**Chaetomium thermophilum Thioredoxin domain-containing protein (CTHT_0072080)**

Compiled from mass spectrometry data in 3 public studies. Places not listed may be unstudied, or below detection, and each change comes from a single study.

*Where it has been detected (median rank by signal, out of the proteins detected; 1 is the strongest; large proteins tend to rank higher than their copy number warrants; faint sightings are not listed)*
mycelium	no. 1500 of 3700 (1 study)
cultured cells	no. 2000 of 5000 (1 study)

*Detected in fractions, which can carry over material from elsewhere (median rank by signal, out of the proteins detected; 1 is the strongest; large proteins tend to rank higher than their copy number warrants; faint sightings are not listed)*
cultured cells, high-molecular-weight SEC fractions	no. 280 of 3000 (1 study)